MAC1 Metal-binding activator 1, Candida albicans [Q5AFK0]

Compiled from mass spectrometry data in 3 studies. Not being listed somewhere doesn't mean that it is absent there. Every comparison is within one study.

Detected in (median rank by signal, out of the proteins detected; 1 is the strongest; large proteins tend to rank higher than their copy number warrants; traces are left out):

* cultured cells  rank 2100 of 3400 (2 studies, 2000 to 2100)

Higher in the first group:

* Lee medium vs YNB minimal medium — Candida albicans SC5314 cells — 4.5-fold (n=4)
* Spider medium vs YNB minimal medium — Candida albicans SC5314 cells — 5.8-fold (n=4)

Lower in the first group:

* 60 min copper stress vs before copper, wild type — Candida albicans cells — 2.5-fold (n=2)